GSL Glutamine synthetase, Gallus gallus

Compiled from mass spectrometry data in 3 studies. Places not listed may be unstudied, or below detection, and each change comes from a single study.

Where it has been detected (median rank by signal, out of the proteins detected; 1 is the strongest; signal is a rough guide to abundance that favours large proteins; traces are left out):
  bursa of Fabricius (Gallus gallus with Reticuloendotheliosis virus); no. 1200 of 5600 (1 study)
  midbrain; no. 3100 of 5800 (1 study)

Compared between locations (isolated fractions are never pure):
  migrasomes (collagen) vs cell body [Gallus gallus embryo cells]: 3.5x lower (n=3)
  migrasomes (trypsin) vs cell body [Gallus gallus embryo cells]: 3.8x lower (n=2)